Title: algn-11, GDP-Man:Man(3)GlcNAc(2)-PP-Dol alpha-1,2-mannosyltransferase, Caenorhabditis elegans

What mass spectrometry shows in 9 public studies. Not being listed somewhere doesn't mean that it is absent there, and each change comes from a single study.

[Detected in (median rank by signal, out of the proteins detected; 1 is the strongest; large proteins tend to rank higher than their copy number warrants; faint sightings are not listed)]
  whole animal: #2800 of 5500 (2 studies, 2700 to 2900)
  whole body: #2800 of 5300 (3 studies, 1900 to 3300)
  young adult: #3500 of 5400 (1 study)
  L4 larva: #3800 of 6000 (1 study)
  whole organism: #3600 of 5300 (1 study)

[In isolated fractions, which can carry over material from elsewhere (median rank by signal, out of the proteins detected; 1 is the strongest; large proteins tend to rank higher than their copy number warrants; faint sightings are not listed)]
  L4 larva, mitochondria: #1700 of 5900 (1 study)

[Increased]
  day 15 vs day 1 of adulthood, wild type [whole adult C. elegans worms]: 5.8× (n=4)

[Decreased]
  added Sip1 vs no added chaperone [soluble fraction of lysate from non-synchronized hsp-17 deletion Caenorhabditis elegans heated at 37 °C]: 2× (n=4)